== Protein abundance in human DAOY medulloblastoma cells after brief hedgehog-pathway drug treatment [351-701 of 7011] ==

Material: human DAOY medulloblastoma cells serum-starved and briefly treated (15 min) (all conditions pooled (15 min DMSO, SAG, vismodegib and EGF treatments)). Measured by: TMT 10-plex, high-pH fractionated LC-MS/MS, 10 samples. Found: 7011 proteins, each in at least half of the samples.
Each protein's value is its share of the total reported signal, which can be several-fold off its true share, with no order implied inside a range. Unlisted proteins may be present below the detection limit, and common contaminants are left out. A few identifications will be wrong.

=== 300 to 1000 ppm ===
- ABCE1 (ATP-binding cassette sub-family E member 1) [P61221]
- ABCF1 (ATP-binding cassette sub-family F member 1) [Q8NE71]
- ABCF2 (ATP-binding cassette sub-family F member 2) [Q9UG63]
- ACADVL (Very long-chain specific acyl-CoA dehydrogenase, mitochondrial) [P49748]
- ACAT2 (Acetyl-CoA acetyltransferase, cytosolic) [Q9BWD1]
- ACIN1 (Apoptotic chromatin condensation inducer in the nucleus) [Q9UKV3]
- ADAR (Double-stranded RNA-specific adenosine deaminase) [P55265]
- ADH5 (Alcohol dehydrogenase class-3) [P11766]
- AFG3L2 (Mitochondrial inner membrane m-AAA protease component AFG3L2) [Q9Y4W6]
- AHCY (Adenosylhomocysteinase) [P23526]
- AKR1A1 (Aldo-keto reductase family 1 member A1) [P14550]
- AKR1B1 (Aldo-keto reductase family 1 member B1) [P15121]
- ALDH16A1 (Aldehyde dehydrogenase family 16 member A1) [Q8IZ83]
- ALDH7A1 (Alpha-aminoadipic semialdehyde dehydrogenase) [P49419]
- ALYREF (THO complex subunit 4) [Q86V81]
- ANP32E (Acidic leucine-rich nuclear phosphoprotein 32 family member E) [Q9BTT0]
- ANXA11 (Annexin A11) [P50995]
- ANXA4 (Annexin A4) [P09525]
- AP2M1 (AP-2 complex subunit mu) [Q96CW1]
- API5 (Apoptosis inhibitor 5) [Q9BZZ5]
- ARHGAP1 (Rho GTPase-activating protein 1) [Q07960]
- ARPC2 (Actin-related protein 2/3 complex subunit 2) [O15144]
- ATP1A1 (Sodium/potassium-transporting ATPase subunit alpha-1) [P05023]
- ATP5F1C (ATP synthase F(1) complex subunit gamma, mitochondrial) [P36542]
- ATP6V1A (V-type proton ATPase catalytic subunit A) [P38606]
- BAG6 (Large proline-rich protein BAG6) [P46379]
- BASP1 (Brain acid soluble protein 1) [P80723]
- BCLAF1 (Bcl-2-associated transcription factor 1) [Q9NYF8]
- BSG (Basigin) [P35613]
- C1QBP (Complement component 1 Q subcomponent-binding protein, mitochondrial) [Q07021]
- CAD (Multifunctional protein CAD) [P27708]
- CALM1 (Calmodulin-1) [P0DP23]
- CALU (Calumenin) [O43852]
- CAND1 (Cullin-associated NEDD8-dissociated protein 1) [Q86VP6]
- CAPG (Macrophage-capping protein) [P40121]
- CAPN2 (Calpain-2 catalytic subunit) [P17655]
- CAPRIN1 (Caprin-1) [Q14444]
- CAPZA1 (F-actin-capping protein subunit alpha-1) [P52907]
- CAPZB (F-actin-capping protein subunit beta) [P47756]
- CAV1 (Caveolin-1) [Q03135]
- CAVIN1 (Caveolae-associated protein 1) [Q6NZI2]
- CD63 (CD63 antigen) [P08962]
- CDC37 (Hsp90 co-chaperone Cdc37) [Q16543]
- CDC42 (Cell division control protein 42 homolog) [P60953]
- CDC5L (Cell division cycle 5-like protein) [Q99459]
- CDCA2 (Cell division cycle-associated protein 2) [Q69YH5]
- CHCHD3 (MICOS complex subunit MIC19) [Q9NX63]
- CKAP5 (Cytoskeleton-associated protein 5) [Q14008]
- CLIC1 (Chloride intracellular channel protein 1) [O00299]
- CLIC4 (Chloride intracellular channel protein 4) [Q9Y696]
- CNN3 (Calponin-3) [Q15417]
- COL6A1 (Collagen alpha-1(VI) chain) [P12109]
- COPA (Coatomer subunit alpha) [P53621]
- COPB1 (Coatomer subunit beta) [P53618]
- COPB2 (Coatomer subunit beta') [P35606]
- COPE (Coatomer subunit epsilon) [O14579]
- COTL1 (Coactosin-like protein) [Q14019]
- COX5A (Cytochrome c oxidase subunit 5A, mitochondrial) [P20674]
- CS (Citrate synthase, mitochondrial) [O75390]
- CSDE1 (Cold shock domain-containing protein E1) [O75534]
- CSE1L (Exportin-2) [P55060]
- CSRP2 (Cysteine and glycine-rich protein 2) [Q16527]
- CTNNA1 (Catenin alpha-1) [P35221]
- CTPS1 (CTP synthase 1) [P17812]
- CUL2 (Cullin-2) [Q13617]
- DARS1 (Aspartate--tRNA ligase, cytoplasmic) [P14868]
- DCTN2 (Dynactin subunit 2) [Q13561]
- DDB1 (DNA damage-binding protein 1) [Q16531]
- DDOST (Dolichyl-diphosphooligosaccharide--protein glycosyltransferase 48 kDa subunit) [P39656]
- DDX17 (Probable ATP-dependent RNA helicase DDX17) [Q92841]
- DDX39A (ATP-dependent RNA helicase DDX39A) [O00148]
- DDX5 (Probable ATP-dependent RNA helicase DDX5) [P17844]
- DEK (Protein DEK) [P35659]
- DENR (Density-regulated protein) [O43583]
- DHX15 (ATP-dependent RNA helicase DHX15) [O43143]
- DIAPH1 (Protein diaphanous homolog 1) [O60610]
- DKC1 (H/ACA ribonucleoprotein complex subunit DKC1) [O60832]
- DLAT (Dihydrolipoyllysine-residue acetyltransferase component of pyruvate dehydrogenase complex, mitochondrial) [P10515]
- DLST (Dihydrolipoyllysine-residue succinyltransferase component of 2-oxoglutarate dehydrogenase complex, mitochondrial) [P36957]
- DNAJA2 (DnaJ homolog subfamily A member 2) [O60884]
- DNAJC7 (DnaJ homolog subfamily C member 7) [Q99615]
- DNM1L (Dynamin-1-like protein) [O00429]
- DSTN (Destrin) [P60981]
- DTYMK (Thymidylate kinase) [P23919]
- DYNC1I2 (Cytoplasmic dynein 1 intermediate chain 2) [Q13409]
- EEA1 (Early endosome antigen 1) [Q15075]
- EFTUD2 (116 kDa U5 small nuclear ribonucleoprotein component) [Q15029]
- EIF3A (Eukaryotic translation initiation factor 3 subunit A) [Q14152]
- EIF3D (Eukaryotic translation initiation factor 3 subunit D) [O15371]
- EIF3I (Eukaryotic translation initiation factor 3 subunit I) [Q13347]
- EIF4A1 (Eukaryotic initiation factor 4A-I) [P60842]
- EIF4B (Eukaryotic translation initiation factor 4B) [P23588]
- EIF5A (Eukaryotic translation initiation factor 5A-1) [P63241]
- EML4 (Echinoderm microtubule-associated protein-like 4) [Q9HC35]
- ENY2 (Transcription and mRNA export factor ENY2) [Q9NPA8]
- EPB41L2 (Band 4.1-like protein 2) [O43491]
- EPRS1 (Bifunctional glutamate/proline--tRNA ligase) [P07814]
- ERGIC3 (Endoplasmic reticulum-Golgi intermediate compartment protein 3) [Q9Y282]
- ERH (Enhancer of rudimentary homolog) [P84090]
- ERLIN1 (Erlin-1) [O75477]
- ESYT1 (Extended synaptotagmin-1) [Q9BSJ8]
- ETFA (Electron transfer flavoprotein subunit alpha, mitochondrial) [P13804]
- EWSR1 (RNA-binding protein EWS) [Q01844]
- FABP5 (Fatty acid-binding protein 5) [Q01469]
- FAM98B (Protein FAM98B) [Q52LJ0]
- FARSA (Phenylalanine--tRNA ligase alpha subunit) [Q9Y285]
- FBL (rRNA 2'-O-methyltransferase fibrillarin) [P22087]
- FEN1 (Flap endonuclease 1) [P39748]
- FLNB (Filamin-B) [O75369]
- FLOT2 (Flotillin-2) [Q14254]
- FN1 (Fibronectin) [P02751]
- FUBP1 (Far upstream element-binding protein 1) [Q96AE4]
- FUS (RNA-binding protein FUS) [P35637]
- GLS (Glutaminase kidney isoform, mitochondrial) [O94925]
- GMPS (GMP synthase [glutamine-hydrolyzing]) [P49915]
- GNAI2 (Guanine nucleotide-binding protein G(i) subunit alpha-2) [P04899]
- GNL3 (Guanine nucleotide-binding protein-like 3) [Q9BVP2]
- GOT1 (Aspartate aminotransferase, cytoplasmic) [P17174]
- GSPT1 (Eukaryotic peptide chain release factor GTP-binding subunit ERF3A) [P15170]
- GSTO1 (Glutathione S-transferase omega-1) [P78417]
- H1-0 (Histone H1.0) [P07305]
- H2AC21 (Histone H2A type 2-B) [Q8IUE6]
- H3-3A (Histone H3.3) [P84243]
- HADHA (Trifunctional enzyme subunit alpha, mitochondrial) [P40939]
- HADHB (Trifunctional enzyme subunit beta, mitochondrial) [P55084]
- HDGFL2 (Hepatoma-derived growth factor-related protein 2) [Q7Z4V5]
- HDLBP (Vigilin) [Q00341]
- HGS (Hepatocyte growth factor-regulated tyrosine kinase substrate) [O14964]
- HK1 (Hexokinase-1) [P19367]
- HMGA1 (High mobility group protein HMG-I/HMG-Y) [P17096]
- HMGB1 (High mobility group protein B1) [P09429]
- HMGN3 (High mobility group nucleosome-binding domain-containing protein 3) [Q15651]
- HNRNPA3 (Heterogeneous nuclear ribonucleoprotein A3) [P51991]
- HNRNPAB (Heterogeneous nuclear ribonucleoprotein A/B) [Q99729]
- HNRNPDL (Heterogeneous nuclear ribonucleoprotein D-like) [O14979]
- HNRNPH3 (Heterogeneous nuclear ribonucleoprotein H3) [P31942]
- HNRNPR (Heterogeneous nuclear ribonucleoprotein R) [O43390]
- HNRNPUL1 (Heterogeneous nuclear ribonucleoprotein U-like protein 1) [Q9BUJ2]
- HSD17B10 (3-hydroxyacyl-CoA dehydrogenase type-2) [Q99714]
- HSPH1 (Heat shock protein 105 kDa) [Q92598]
- HUWE1 (E3 ubiquitin-protein ligase HUWE1) [Q7Z6Z7]
- IARS1 (Isoleucine--tRNA ligase, cytoplasmic) [P41252]
- IDH2 (Isocitrate dehydrogenase [NADP], mitochondrial) [P48735]
- IDH3A (Isocitrate dehydrogenase [NAD] subunit alpha, mitochondrial) [P50213]
- IFI16 (Gamma-interferon-inducible protein 16) [Q16666]
- IGF2BP2 (Insulin-like growth factor 2 mRNA-binding protein 2) [Q9Y6M1]
- IGF2R (Cation-independent mannose-6-phosphate receptor) [P11717]
- ITGB1 (Integrin beta-1) [P05556]
- KARS1 (Lysine--tRNA ligase) [Q15046]
- KIAA1217 (Sickle tail protein homolog) [Q5T5P2]
- LAMP1 (Lysosome-associated membrane glycoprotein 1) [P11279]
- LAP3 (Cytosol aminopeptidase) [P28838]
- LARS1 (Leucine--tRNA ligase, cytoplasmic) [Q9P2J5]
- LASP1 (LIM and SH3 domain protein 1) [Q14847]
- LBR (Delta(14)-sterol reductase LBR) [Q14739]
- LGALS3 (Galectin-3) [P17931]
- LIMA1 (LIM domain and actin-binding protein 1) [Q9UHB6]
- LMAN1 (Protein ERGIC-53) [P49257]
- LONP1 (Lon protease homolog, mitochondrial) [P36776]
- LRRC59 (Leucine-rich repeat-containing protein 59) [Q96AG4]
- LTA4H (Leukotriene A-4 hydrolase) [P09960]
- LYPLA2 (Acyl-protein thioesterase 2) [O95372]
- MAGEB2 (Melanoma-associated antigen B2) [O15479]
- MAGOH (Protein mago nashi homolog) [P61326]
- MARCKS (Myristoylated alanine-rich C-kinase substrate) [P29966]
- MARCKSL1 (MARCKS-related protein) [P49006]
- MATR3 (Matrin-3) [P43243]
- MCM2 (DNA replication licensing factor MCM2) [P49736]
- MCM5 (DNA replication licensing factor MCM5) [P33992]
- MCM6 (DNA replication licensing factor MCM6) [Q14566]
- MCM7 (DNA replication licensing factor MCM7) [P33993]
- METAP2 (Methionine aminopeptidase 2) [P50579]
- MIF (Macrophage migration inhibitory factor) [P14174]
- MRPL11 (Large ribosomal subunit protein uL11m) [Q9Y3B7]
- MSH2 (DNA mismatch repair protein Msh2) [P43246]
- MVP (Major vault protein) [Q14764]
- MYBBP1A (Myb-binding protein 1A) [Q9BQG0]
- MYH10 (Myosin-10) [P35580]
- MYO1C (Unconventional myosin-Ic) [O00159]
- NAMPT (Nicotinamide phosphoribosyltransferase) [P43490]
- NAP1L4 (Nucleosome assembly protein 1-like 4) [Q99733]
- NCOA5 (Nuclear receptor coactivator 5) [Q9HCD5]
- NDUFA4 (Cytochrome c oxidase subunit NDUFA4) [O00483]
- NEK9 (Serine/threonine-protein kinase Nek9) [Q8TD19]
- NIT2 (Omega-amidase NIT2) [Q9NQR4]
- NOLC1 (Nucleolar and coiled-body phosphoprotein 1) [Q14978]
- NOP2 (28S rRNA (cytosine(4447)-C(5))-methyltransferase) [P46087]
- NOP56 (Nucleolar protein 56) [O00567]
- NPEPPS (Puromycin-sensitive aminopeptidase) [P55786]
- NPLOC4 (Nuclear protein localization protein 4 homolog) [Q8TAT6]
- NSFL1C (NSFL1 cofactor p47) [Q9UNZ2]
- NUDC (Nuclear migration protein nudC) [Q9Y266]
- NUDT21 (Cleavage and polyadenylation specificity factor subunit 5) [O43809]
- NUP155 (Nuclear pore complex protein Nup155) [O75694]
- P4HA1 (Prolyl 4-hydroxylase subunit alpha-1) [P13674]
- PABPC1 (Polyadenylate-binding protein 1) [P11940]
- PAFAH1B2 (Platelet-activating factor acetylhydrolase IB subunit alpha2) [P68402]
- PAGE5 (P antigen family member 5) [Q96GU1]
- PCBP1 (Poly(rC)-binding protein 1) [Q15365]
- PCMT1 (Protein-L-isoaspartate(D-aspartate) O-methyltransferase) [P22061]
- PDAP1 (28 kDa heat- and acid-stable phosphoprotein) [Q13442]
- PDCD5 (Programmed cell death protein 5) [O14737]
- PDCD6IP (Programmed cell death 6-interacting protein) [Q8WUM4]
- PDLIM4 (PDZ and LIM domain protein 4) [P50479]
- PEBP1 (Phosphatidylethanolamine-binding protein 1) [P30086]
- PEPD (Xaa-Pro dipeptidase) [P12955]
- PFDN6 (Prefoldin subunit 6) [O15212]
- PFKL (ATP-dependent 6-phosphofructokinase, liver type) [P17858]
- PFKM (ATP-dependent 6-phosphofructokinase, muscle type) [P08237]
- PGM1 (Phosphoglucomutase-1) [P36871]
- PHF5A (PHD finger-like domain-containing protein 5A) [Q7RTV0]
- PLA2G6 (85/88 kDa calcium-independent phospholipase A2) [O60733]
- PLIN3 (Perilipin-3) [O60664]
- PLOD1 (Procollagen-lysine,2-oxoglutarate 5-dioxygenase 1) [Q02809]
- PLPBP (Pyridoxal phosphate homeostasis protein) [O94903]
- PMPCA (Mitochondrial-processing peptidase subunit alpha) [Q10713]
- PNP (Purine nucleoside phosphorylase) [P00491]
- PPT1 (Palmitoyl-protein thioesterase 1) [P50897]
- PRDX5 (Peroxiredoxin-5, mitochondrial) [P30044]
- PREP (Prolyl endopeptidase) [P48147]
- PRPF6 (Pre-mRNA-processing factor 6) [O94906]
- PRPF8 (Pre-mRNA-processing-splicing factor 8) [Q6P2Q9]
- PRRC1 (Protein PRRC1) [Q96M27]
- PSMA1 (Proteasome subunit alpha type-1) [P25786]
- PSMA4 (Proteasome subunit alpha type-4) [P25789]
- PSMB2 (Proteasome subunit beta type-2) [P49721]
- PSMC1 (26S proteasome regulatory subunit 4) [P62191]
- PSMC4 (26S proteasome regulatory subunit 6B) [P43686]
- PSMC5 (26S proteasome regulatory subunit 8) [P62195]
- PSMD1 (26S proteasome non-ATPase regulatory subunit 1) [Q99460]
- PSMD12 (26S proteasome non-ATPase regulatory subunit 12) [O00232]
- PSMD13 (26S proteasome non-ATPase regulatory subunit 13) [Q9UNM6]
- PSMD6 (26S proteasome non-ATPase regulatory subunit 6) [Q15008]
- PSMD7 (26S proteasome non-ATPase regulatory subunit 7) [P51665]
- PSME2 (Proteasome activator complex subunit 2) [Q9UL46]
- PSME3 (Proteasome activator complex subunit 3) [P61289]
- PSPC1 (Paraspeckle component 1) [Q8WXF1]
- PTGES2 (Prostaglandin E synthase 2) [Q9H7Z7]
- PTGR1 (Prostaglandin reductase 1) [Q14914]
- PUF60 (Poly(U)-binding-splicing factor PUF60) [Q9UHX1]
- RAB14 (Ras-related protein Rab-14) [P61106]
- RAD23B (UV excision repair protein RAD23 homolog B) [P54727]
- RALY (RNA-binding protein Raly) [Q9UKM9]
- RANBP1 (Ran-specific GTPase-activating protein) [P43487]
- RARS1 (Arginine--tRNA ligase, cytoplasmic) [P54136]
- RBM17 (Splicing factor 45) [Q96I25]
- RBM25 (RNA-binding protein 25) [P49756]
- RBMX (RNA-binding motif protein, X chromosome) [P38159]
- RCC1 (Regulator of chromosome condensation) [P18754]
- RCN1 (Reticulocalbin-1) [Q15293]
- RDH11 (Retinol dehydrogenase 11) [Q8TC12]
- RDX (Radixin) [P35241]
- RECQL (ATP-dependent DNA helicase Q1) [P46063]
- RNH1 (Ribonuclease inhibitor) [P13489]
- RPL10 (Large ribosomal subunit protein uL16) [P27635]
- RPL38 (Large ribosomal subunit protein eL38) [P63173]
- RPLP2 (Large ribosomal subunit protein P2) [P05387]
- RPN2 (Dolichyl-diphosphooligosaccharide--protein glycosyltransferase subunit 2) [P04844]
- RPS10 (Small ribosomal subunit protein eS10) [P46783]
- RPS12 (Small ribosomal subunit protein eS12) [P25398]
- RPS15 (Small ribosomal subunit protein uS19) [P62841]
- RPS15A (Small ribosomal subunit protein uS8) [P62244]
- RPS20 (Small ribosomal subunit protein uS10) [P60866]
- RPS21 (Small ribosomal subunit protein eS21) [P63220]
- RPS26 (Small ribosomal subunit protein eS26) [P62854]
- RPS29 (Small ribosomal subunit protein uS14) [P62273]
- RPS3 (Small ribosomal subunit protein uS3) [P23396]
- RPS5 (Small ribosomal subunit protein uS7) [P46782]
- RPSA (Small ribosomal subunit protein uS2) [P08865]
- RRBP1 (Ribosome-binding protein 1) [Q9P2E9]
- RRS1 (Ribosome biogenesis regulatory protein homolog) [Q15050]
- RSL1D1 (Ribosomal L1 domain-containing protein 1) [O76021]
- RTCA (RNA 3'-terminal phosphate cyclase) [O00442]
- RTRAF (RNA transcription, translation and transport factor protein) [Q9Y224]
- RUVBL1 (RuvB-like 1) [Q9Y265]
- S100A10 (Protein S100-A10) [P60903]
- SAFB (Scaffold attachment factor B1) [Q15424]
- SAMM50 (Sorting and assembly machinery component 50 homolog) [Q9Y512]
- SAP18 (Histone deacetylase complex subunit SAP18) [O00422]
- SART3 (Spliceosome associated factor 3, U4/U6 recycling protein) [Q15020]
- SDHA (Succinate dehydrogenase [ubiquinone] flavoprotein subunit, mitochondrial) [P31040]
- SEPTIN2 (Septin-2) [Q15019]
- SEPTIN7 (Septin-7) [Q16181]
- SEPTIN9 (Septin-9) [Q9UHD8]
- SF3A1 (Splicing factor 3A subunit 1) [Q15459]
- SF3A2 (Splicing factor 3A subunit 2) [Q15428]
- SF3B3 (Splicing factor 3B subunit 3) [Q15393]
- SKP1 (S-phase kinase-associated protein 1) [P63208]
- SLC25A24 (Mitochondrial adenyl nucleotide antiporter SLC25A24) [Q6NUK1]
- SMC1A (Structural maintenance of chromosomes protein 1A) [Q14683]
- SMC2 (Structural maintenance of chromosomes protein 2) [O95347]
- SMC4 (Structural maintenance of chromosomes protein 4) [Q9NTJ3]
- SNAP23 (Synaptosomal-associated protein 23) [O00161]
- SNRPB2 (U2 small nuclear ribonucleoprotein B'') [P08579]
- SNU13 (NHP2-like protein 1) [P55769]
- SPTLC1 (Serine palmitoyltransferase 1) [O15269]
- SRP14 (Signal recognition particle 14 kDa protein) [P37108]
- SRP54 (Signal recognition particle subunit SRP54) [P61011]
- SRP9 (Signal recognition particle 9 kDa protein) [P49458]
- SRPRA (Signal recognition particle receptor subunit alpha) [P08240]
- SRRM1 (Serine/arginine repetitive matrix protein 1) [Q8IYB3]
- SRRT (Serrate RNA effector molecule homolog) [Q9BXP5]
- SRSF3 (Serine/arginine-rich splicing factor 3) [P84103]
- SRSF4 (Serine/arginine-rich splicing factor 4) [Q08170]
- SRSF5 (Serine/arginine-rich splicing factor 5) [Q13243]
- SRSF6 (Serine/arginine-rich splicing factor 6) [Q13247]
- SRSF9 (Serine/arginine-rich splicing factor 9) [Q13242]
- SSR1 (Translocon-associated protein subunit alpha) [P43307]
- STOML2 (Stomatin-like protein 2, mitochondrial) [Q9UJZ1]
- STRAP (Serine-threonine kinase receptor-associated protein) [Q9Y3F4]
- SUMO1 (Small ubiquitin-related modifier 1) [P63165]
- SUPT5H (Transcription elongation factor SPT5) [O00267]
- SYMPK (Symplekin) [Q92797]
- TARDBP (TAR DNA-binding protein 43) [Q13148]
- TARS1 (Threonine--tRNA ligase 1, cytoplasmic) [P26639]
- TCOF1 (Treacle protein) [Q13428]
- TCP1 (T-complex protein 1 subunit alpha) [P17987]
- TIMM44 (Mitochondrial import inner membrane translocase subunit TIM44) [O43615]
- TMED10 (Transmembrane emp24 domain-containing protein 10) [P49755]
- TMED9 (Transmembrane emp24 domain-containing protein 9) [Q9BVK6]
- TMX1 (Thioredoxin-related transmembrane protein 1) [Q9H3N1]
- TOMM70 (Mitochondrial import receptor subunit TOM70) [O94826]
- TOP2A (DNA topoisomerase 2-alpha) [P11388]
- TPM2 (Tropomyosin beta chain) [P07951]
- TPT1 (Translationally-controlled tumor protein) [P13693]
- TRAP1 (Heat shock protein 75 kDa, mitochondrial) [Q12931]
- TTN (Titin) [Q8WZ42]
- TXNDC12 (Thioredoxin domain-containing protein 12) [O95881]
- TXNDC17 (Thioredoxin domain-containing protein 17) [Q9BRA2]
- UBA2 (SUMO-activating enzyme subunit 2) [Q9UBT2]
- UBA52 (Ubiquitin-ribosomal protein eL40 fusion protein) [P62987]
- UBE2K (Ubiquitin-conjugating enzyme E2 K) [P61086]
- UBE2L3 (Ubiquitin-conjugating enzyme E2 L3) [P68036]
- UBE2M (NEDD8-conjugating enzyme Ubc12) [P61081]
- UBE2V2 (Ubiquitin-conjugating enzyme E2 variant 2) [Q15819]
- UBR4 (E3 ubiquitin-protein ligase UBR4) [Q5T4S7]
- UBTF (Nucleolar transcription factor 1) [P17480]
- UGDH (UDP-glucose 6-dehydrogenase) [O60701]
- UGP2 (UTP--glucose-1-phosphate uridylyltransferase) [Q16851]
- USP5 (Ubiquitin carboxyl-terminal hydrolase 5) [P45974]
- VAPA (Vesicle-associated membrane protein-associated protein A) [Q9P0L0]
- VPS29 (Vacuolar protein sorting-associated protein 29) [Q9UBQ0]
- VRK1 (Serine/threonine-protein kinase VRK1) [Q99986]
- WARS1 (Tryptophan--tRNA ligase, cytoplasmic) [P23381]
- WDR3 (WD repeat-containing protein 3) [Q9UNX4]
- XPO1 (Exportin-1) [O14980]
- XRCC1 (DNA repair protein XRCC1) [P18887]
- YKT6 (Synaptobrevin homolog YKT6) [O15498]
- YWHAB (14-3-3 protein beta/alpha) [P31946]
- YWHAQ (14-3-3 protein theta) [P27348]
- ZRANB2 (Zinc finger Ran-binding domain-containing protein 2) [O95218]